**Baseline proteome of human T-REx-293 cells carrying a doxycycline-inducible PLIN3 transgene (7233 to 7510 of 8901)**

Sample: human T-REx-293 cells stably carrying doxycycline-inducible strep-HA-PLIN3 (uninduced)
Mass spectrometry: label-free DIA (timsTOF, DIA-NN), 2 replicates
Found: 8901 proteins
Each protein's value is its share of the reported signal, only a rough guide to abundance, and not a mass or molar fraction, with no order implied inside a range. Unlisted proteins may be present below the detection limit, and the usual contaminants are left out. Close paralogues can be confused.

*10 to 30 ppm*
ABCG2 Broad substrate specificity ATP-binding cassette transporter ABCG2 [Q9UNQ0]
ABRAXAS1 BRCA1-A complex subunit Abraxas 1 [Q6UWZ7]
ACAD8 Isobutyryl-CoA dehydrogenase, mitochondrial [Q9UKU7]
ADCK1 AarF domain-containing protein kinase 1 [Q86TW2]
ADGRG6 Adhesion G-protein coupled receptor G6 [Q86SQ4]
ALG14 UDP-N-acetylglucosamine transferase subunit ALG14 [Q96F25]
AMMECR1L AMMECR1-like protein [Q6DCA0]
AP3B2 AP-3 complex subunit beta-2 [Q13367]
APOBEC3F DNA dC->dU-editing enzyme APOBEC-3F [Q8IUX4]
ARHGAP22 Rho GTPase-activating protein 22 [Q7Z5H3]
AS3MT Arsenite methyltransferase [Q9HBK9]
ATG14 Beclin 1-associated autophagy-related key regulator [Q6ZNE5]
ATN1 Atrophin-1 [P54259]
B4GALT4 Beta-1,4-galactosyltransferase 4 [O60513]
BCL2L1 Bcl-2-like protein 1 [Q07817]
BICD1 Protein bicaudal D homolog 1 [Q96G01]
BTBD1 BTB/POZ domain-containing protein 1 [Q9H0C5]
BTD Biotinidase [P43251]
C15orf39 Uncharacterized protein C15orf39 [Q6ZRI6]
C2orf76 UPF0538 protein C2orf76 [Q3KRA6]
CAPN15 Calpain-15 [O75808]
CCDC92 Coiled-coil domain-containing protein 92 [Q53HC0]
CEP128 Centrosomal protein of 128 kDa [Q6ZU80]
CEP44 Centrosomal protein of 44 kDa [Q9C0F1]
CEP89 Centrosomal protein of 89 kDa [Q96ST8]
CHD9 Chromodomain-helicase-DNA-binding protein 9 [Q3L8U1]
CIB1 Calcium and integrin-binding protein 1 [Q99828]
COLGALT2 Procollagen galactosyltransferase 2 [Q8IYK4]
CYTH1 Cytohesin-1 [Q15438]
DCUN1D3 DCN1-like protein 3 [Q8IWE4]
DEPDC7 DEP domain-containing protein 7 [Q96QD5]
DNAJC25 DnaJ homolog subfamily C member 25 [Q9H1X3]
DOLK Dolichol kinase [Q9UPQ8]
EPHX2 Bifunctional epoxide hydrolase 2 [P34913]
ERBB2 Receptor tyrosine-protein kinase erbB-2 [P04626]
EVL Ena/VASP-like protein [Q9UI08]
EXT1 Exostosin-1 [Q16394]
FGD4 FYVE, RhoGEF and PH domain-containing protein 4 [Q96M96]
GAS2L3 GAS2-like protein 3 [Q86XJ1]
GCHFR GTP cyclohydrolase 1 feedback regulatory protein [P30047]
GFOD2 Glucose-fructose oxidoreductase domain-containing protein 2 [Q3B7J2]
GID4 Glucose-induced degradation protein 4 homolog [Q8IVV7]
GMEB2 Glucocorticoid modulatory element-binding protein 2 [Q9UKD1]
GPRC5C G-protein coupled receptor family C group 5 member C [Q9NQ84]
GUCY2C Guanylyl cyclase C [P25092]
H1-5 Histone H1.5 [P16401]
HABP4 Intracellular hyaluronan-binding protein 4 [Q5JVS0]
HERPUD1 Homocysteine-responsive endoplasmic reticulum-resident ubiquitin-like domain member 1 protein [Q15011]
HLA-E HLA class I histocompatibility antigen, alpha chain E [P13747]
HOXB6 Homeobox protein Hox-B6 [P17509]
HOXB8/HOXC8 Homeobox protein Hox-B8 [P17481]
ICOSLG ICOS ligand [O75144]
IFT122 Intraflagellar transport protein 122 homolog [Q9HBG6]
IFT70A/IFT70B Intraflagellar transport protein 70A [Q86WT1]
IFT80 Intraflagellar transport protein 80 homolog [Q9P2H3]
ING1 Inhibitor of growth protein 1 [Q9UK53]
INO80E INO80 complex subunit E [Q8NBZ0]
JCAD Junctional cadherin 5-associated protein [Q9P266]
JUNB Transcription factor JunB [P17275]
KAT2A Histone acetyltransferase KAT2A [Q92830]
KAZN Kazrin [Q674X7]
KBTBD4 Kelch repeat and BTB domain-containing protein 4 [Q9NVX7]
KBTBD8 Kelch repeat and BTB domain-containing protein 8 [Q8NFY9]
KCTD18 BTB/POZ domain-containing protein KCTD18 [Q6PI47]
KIF5A Kinesin heavy chain isoform 5A [Q12840]
KLHL18 Kelch-like protein 18 [O94889]
KLHL21 Kelch-like protein 21 [Q9UJP4]
LAMTOR4 Ragulator complex protein LAMTOR4 [Q0VGL1]
LCOR Ligand-dependent corepressor [Q96JN0]
LIAS Lipoyl synthase, mitochondrial [O43766]
LYRM1 LYR motif-containing protein 1 [O43325]
MAN2B2 Epididymis-specific alpha-mannosidase [Q9Y2E5]
MAP3K1 Mitogen-activated protein kinase kinase kinase 1 [Q13233]
MAP3K6 Mitogen-activated protein kinase kinase kinase 6 [O95382]
MAP9 Microtubule-associated protein 9 [Q49MG5]
MARVELD1 MARVEL domain-containing protein 1 [Q9BSK0]
MCFD2 Multiple coagulation factor deficiency protein 2 [Q8NI22]
MCOLN2 Mucolipin-2 [Q8IZK6]
MEIS2 Homeobox protein Meis2 [O14770]
MICAL1 [F-actin]-monooxygenase MICAL1 [Q8TDZ2]
MIER3 Mesoderm induction early response protein 3 [Q7Z3K6]
N4BP2 NEDD4-binding protein 2 [Q86UW6]
NABP2 SOSS complex subunit B1 [Q9BQ15]
NDFIP1 NEDD4 family-interacting protein 1 [Q9BT67]
NDRG2 Protein NDRG2 [Q9UN36]
NEIL2 Endonuclease 8-like 2 [Q969S2]
NET1 Neuroepithelial cell-transforming gene 1 protein [Q7Z628]
NRXN3 Neurexin-3 [Q9Y4C0]
NUDT2 Bis(5'-nucleosyl)-tetraphosphatase [asymmetrical] [P50583]
OCC1 Overexpressed in colon carcinoma 1 protein [Q8TAD7]
PDE4D 3',5'-cyclic-AMP phosphodiesterase 4D [Q08499]
PDE5A cGMP-specific 3',5'-cyclic phosphodiesterase [O76074]
PDSS2 All trans-polyprenyl-diphosphate synthase PDSS2 [Q86YH6]
PEX2 Peroxisome biogenesis factor 2 [P28328]
PGK2 Phosphoglycerate kinase 2 [P07205]
PIK3CA Phosphatidylinositol 4,5-bisphosphate 3-kinase catalytic subunit alpha isoform [P42336]
PITPNC1 Cytoplasmic phosphatidylinositol transfer protein 1 [Q9UKF7]
PLEKHG4 Puratrophin-1 [Q58EX7]
POU3F4 POU domain, class 3, transcription factor 4 [P49335]
PWWP2A PWWP domain-containing protein 2A [Q96N64]
R3HDM1 R3H domain-containing protein 1 [Q15032]
RASA3 Ras GTPase-activating protein 3 [Q14644]
RASSF5 Ras association domain-containing protein 5 [Q8WWW0]
RSAD1 Radical S-adenosyl methionine domain-containing protein 1, mitochondrial [Q9HA92]
SAV1 Protein salvador homolog 1 [Q9H4B6]
SERPINB8 Serpin B8 [P50452]
SIVA1 Apoptosis regulatory protein Siva [O15304]
SLC1A1 Excitatory amino acid transporter 3 [P43005]
SLC2A3 Solute carrier family 2, facilitated glucose transporter member 3 [P11169]
SLC35B3 Adenosine 3'-phospho 5'-phosphosulfate transporter 2 [Q9H1N7]
SMIM8 Small integral membrane protein 8 [Q96KF7]
SNX13 Sorting nexin-13 [Q9Y5W8]
SPICE1 Spindle and centriole-associated protein 1 [Q8N0Z3]
SPOP Speckle-type POZ protein [O43791]
STOML1 Stomatin-like protein 1 [Q9UBI4]
STRADA STE20-related kinase adapter protein alpha [Q7RTN6]
TAB3 TGF-beta-activated kinase 1 and MAP3K7-binding protein 3 [Q8N5C8]
TAF1C TATA box-binding protein-associated factor RNA polymerase I subunit C [Q15572]
TAF1D TATA box-binding protein-associated factor RNA polymerase I subunit D [Q9H5J8]
TBL1X F-box-like/WD repeat-containing protein TBL1X [O60907]
TCF7L2 Transcription factor 7-like 2 [Q9NQB0]
TEAD1 Transcriptional enhancer factor TEF-1 [P28347]
TECPR2 Tectonin beta-propeller repeat-containing protein 2 [O15040]
TIMP3 Metalloproteinase inhibitor 3 [P35625]
TMEM177 Transmembrane protein 177 [Q53S58]
TRAF5 TNF receptor-associated factor 5 [O00463]
TRAPPC14 Trafficking protein particle complex subunit 14 [Q8WVR3]
TRIM38 E3 ubiquitin-protein ligase TRIM38 [O00635]
TSPAN15 Tetraspanin-15 [O95858]
TTC3 E3 ubiquitin-protein ligase TTC3 [P53804]
TTC8 Tetratricopeptide repeat protein 8 [Q8TAM2]
TTC9 Tetratricopeptide repeat protein 9A [Q92623]
UBE3B Ubiquitin-protein ligase E3B [Q7Z3V4]
UQCC4 Ubiquinol-cytochrome c reductase complex assembly factor 4 [Q4G0I0]
ZC3H3 Zinc finger CCCH domain-containing protein 3 [Q8IXZ2]
ZDHHC17 Palmitoyltransferase ZDHHC17 [Q8IUH5]
ZFYVE26 Zinc finger FYVE domain-containing protein 26 [Q68DK2]
ZNF226 Zinc finger protein 226 [Q9NYT6]
ZNF239 Zinc finger protein 239 [Q16600]
ZNF503 Zinc finger protein 503 [Q96F45]
ZNF511 Zinc finger protein 511 [Q8NB15]
ZNF8 Zinc finger protein 8 [P17098]
ZNF829 Zinc finger protein 829 [Q3KNS6]
ZRANB3 DNA annealing helicase and endonuclease ZRANB3 [Q5FWF4]

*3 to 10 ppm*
ACOX3 Peroxisomal acyl-coenzyme A oxidase 3 [O15254]
AEN Apoptosis-enhancing nuclease [Q8WTP8]
ANOS1 Anosmin-1 [P23352]
APEX2 DNA-(apurinic or apyrimidinic site) endonuclease 2 [Q9UBZ4]
ARSK Arylsulfatase K [Q6UWY0]
ATF2 Cyclic AMP-dependent transcription factor ATF-2 [P15336]
ATP1B2 Sodium/potassium-transporting ATPase subunit beta-2 [P14415]
AVEN Cell death regulator Aven [Q9NQS1]
BDP1 Transcription factor TFIIIB component B'' homolog [A6H8Y1]
C1orf50 Uncharacterized protein C1orf50 [Q9BV19]
C6orf89 Bombesin receptor-activated protein C6orf89 [Q6UWU4]
C9orf72 Guanine nucleotide exchange factor C9orf72 [Q96LT7]
CABIN1 Calcineurin-binding protein cabin-1 [Q9Y6J0]
CASP8AP2 CASP8-associated protein 2 [Q9UKL3]
CDK17 Cyclin-dependent kinase 17 [Q00537]
CES3 Carboxylesterase 3 [Q6UWW8]
COP1 E3 ubiquitin-protein ligase COP1 [Q8NHY2]
CRTC1 CREB-regulated transcription coactivator 1 [Q6UUV9]
CTDSP2 Carboxy-terminal domain RNA polymerase II polypeptide A small phosphatase 2 [O14595]
CYHR1 Cysteine and histidine-rich protein 1 [Q6ZMK1]
DCBLD2 Discoidin, CUB and LCCL domain-containing protein 2 [Q96PD2]
DRAM2 DNA damage-regulated autophagy modulator protein 2 [Q6UX65]
DTX3L E3 ubiquitin-protein ligase DTX3L [Q8TDB6]
ENTPD7 Ectonucleoside triphosphate diphosphohydrolase 7 [Q9NQZ7]
EPS8L2 Epidermal growth factor receptor kinase substrate 8-like protein 2 [Q9H6S3]
F10 Coagulation factor X [P00742]
FAAH Fatty-acid amide hydrolase 1 [O00519]
FAM118A Protein FAM118A [Q9NWS6]
FAM241B Protein FAM241B [Q96D05]
FAT1 Protocadherin Fat 1 [Q14517]
FER Tyrosine-protein kinase Fer [P16591]
FOXJ2 Forkhead box protein J2 [Q9P0K8]
FZD6 Frizzled-6 [O60353]
FZR1 Fizzy-related protein homolog [Q9UM11]
GALT Galactose-1-phosphate uridylyltransferase [P07902]
GLCCI1 Glucocorticoid-induced transcript 1 protein [Q86VQ1]
GPC1 Glypican-1 [P35052]
GPC3 Glypican-3 [P51654]
GZF1 GDNF-inducible zinc finger protein 1 [Q9H116]
HERC3 Probable E3 ubiquitin-protein ligase HERC3 [Q15034]
HES1 Transcription factor HES-1 [Q14469]
HID1 Protein HID1 [Q8IV36]
HIPK2 Homeodomain-interacting protein kinase 2 [Q9H2X6]
HJURP Holliday junction recognition protein [Q8NCD3]
HOMEZ Homeobox and leucine zipper protein Homez [Q8IX15]
IQCJ-SCHIP1 IQCJ-SCHIP1 readthrough transcript protein [B3KU38]
ITGB5 Integrin beta-5 [P18084]
KDELR3 ER lumen protein-retaining receptor 3 [O43731]
KIT Mast/stem cell growth factor receptor Kit [P10721]
LEPR Leptin receptor [P48357]
LIAT1 Protein LIAT1 [Q6ZQX7]
LIFR Leukemia inhibitory factor receptor [P42702]
LIPT1 Lipoyl amidotransferase LIPT1, mitochondrial [Q9Y234]
LRIG1 Leucine-rich repeats and immunoglobulin-like domains protein 1 [Q96JA1]
LRP6 Low-density lipoprotein receptor-related protein 6 [O75581]
MAPDA N6-Methyl-AMP deaminase [Q6DHV7]
MEF2C Myocyte-specific enhancer factor 2C [Q06413]
METTL25 Probable methyltransferase-like protein 25 [Q8N6Q8]
MICAL2 [F-actin]-monooxygenase MICAL2 [O94851]
MIIP Migration and invasion-inhibitory protein [Q5JXC2]
MND1 Meiotic nuclear division protein 1 homolog [Q9BWT6]
MOCOS Molybdenum cofactor sulfurase [Q96EN8]
MPZL2 Myelin protein zero-like protein 2 [O60487]
MRFAP1L2 MORF4 family associated protein 1 like 2 [B2RBV5]
MSX2 Homeobox protein MSX-2 [P35548]
MTBP Mdm2-binding protein [Q96DY7]
MTMR4 Phosphatidylinositol-3,5-bisphosphate 3-phosphatase MTMR4 [Q9NYA4]
MYO5C Unconventional myosin-Vc [Q9NQX4]
NAXD ATP-dependent (S)-NAD(P)H-hydrate dehydratase [Q8IW45]
NCKAP5L Nck-associated protein 5-like [Q9HCH0]
NCOA1 Nuclear receptor coactivator 1 [Q15788]
NETO2 Neuropilin and tolloid-like protein 2 [Q8NC67]
PAQR3 Progestin and adipoQ receptor family member 3 [Q6TCH7]
PARP12 Protein mono-ADP-ribosyltransferase PARP12 [Q9H0J9]
PCDH9 Protocadherin-9 [Q9HC56]
PCMTD2 Protein-L-isoaspartate O-methyltransferase domain-containing protein 2 [Q9NV79]
PIK3AP1 Phosphoinositide 3-kinase adapter protein 1 [Q6ZUJ8]
PLCD3 1-phosphatidylinositol 4,5-bisphosphate phosphodiesterase delta-3 [Q8N3E9]
PLEKHG2 Pleckstrin homology domain-containing family G member 2 [Q9H7P9]
PPP1R13B Apoptosis-stimulating of p53 protein 1 [Q96KQ4]
PRICKLE3 Prickle planar cell polarity protein 3 [O43900]
PROSER1 Proline and serine-rich protein 1 [Q86XN7]
PROSER3 Proline and serine-rich protein 3 [Q2NL68]
PRRX1 Paired mesoderm homeobox protein 1 [P54821]
PTPN6 Tyrosine-protein phosphatase non-receptor type 6 [P29350]
PTX3 Pentraxin-related protein PTX3 [P26022]
RAB43 Ras-related protein Rab-43 [Q86YS6]
RAD17 Cell cycle checkpoint protein RAD17 [O75943]
RFXAP Regulatory factor X-associated protein [O00287]
RGS7 Regulator of G-protein signaling 7 [P49802]
RIMKLB Beta-citrylglutamate synthase B [Q9ULI2]
RPL22L1 Ribosomal protein eL22-like [Q6P5R6]
SCAI Protein SCAI [Q8N9R8]
SENP5 Sentrin-specific protease 5 [Q96HI0]
SLC25A39 Mitochondrial glutathione transporter SLC25A39 [Q9BZJ4]
SLC2A8 Solute carrier family 2, facilitated glucose transporter member 8 [Q9NY64]
SMIM1 Small integral membrane protein 1 [B2RUZ4]
SNAPC1 snRNA-activating protein complex subunit 1 [Q16533]
SNAPC2 snRNA-activating protein complex subunit 2 [Q13487]
SNRNP48 U11/U12 small nuclear ribonucleoprotein 48 kDa protein [Q6IEG0]
SNX19 Sorting nexin-19 [Q92543]
SNX25 Sorting nexin-25 [Q9H3E2]
SPHK2 Sphingosine kinase 2 [Q9NRA0]
SYBU Syntabulin [Q9NX95]
TBC1D20 TBC1 domain family member 20 [Q96BZ9]
TBC1D22B TBC1 domain family member 22B [Q9NU19]
TC2N Tandem C2 domains nuclear protein [Q8N9U0]
TCP11L1 T-complex protein 11-like protein 1 [Q9NUJ3]
TERF1 Telomeric repeat-binding factor 1 [P54274]
TICRR Treslin [Q7Z2Z1]
TLCD1 TLC domain-containing protein 1 [Q96CP7]
TMCO6 Transmembrane and coiled-coil domain-containing protein 6 [Q96DC7]
TMEM35B Transmembrane protein 35B [Q8NCS4]
TTC31 Tetratricopeptide repeat protein 31 [Q49AM3]
ULK1 Serine/threonine-protein kinase ULK1 [O75385]
UPP1 Uridine phosphorylase 1 [Q16831]
USP42 Ubiquitin carboxyl-terminal hydrolase 42 [Q9H9J4]
UXS1 UDP-glucuronic acid decarboxylase 1 [Q8NBZ7]
VCAN Versican core protein [P13611]
VGLL4 Transcription cofactor vestigial-like protein 4 [Q14135]
WDR19 WD repeat-containing protein 19 [Q8NEZ3]
WEE1 Wee1-like protein kinase [P30291]
ZBTB44 Zinc finger and BTB domain-containing protein 44 [Q8NCP5]
ZHX1 Zinc fingers and homeoboxes protein 1 [Q9UKY1]
ZMIZ2/ZMIZ1 Zinc finger MIZ domain-containing protein 2 [Q8NF64]
ZNF16 Zinc finger protein 16 [P17020]
ZNF22 Zinc finger protein 22 [P17026]
ZNF362 Zinc finger protein 362 [Q5T0B9]
ZNF518B Zinc finger protein 518B [Q9C0D4]
ZNF646 Zinc finger protein 646 [O15015]
ZNF655 Zinc finger protein 655 [Q8N720]
ZNF670 Zinc finger protein 670 [Q9BS34]
ZNF7 Zinc finger protein 7 [P17097]
ZSCAN26 Zinc finger and SCAN domain-containing protein 26 [Q16670]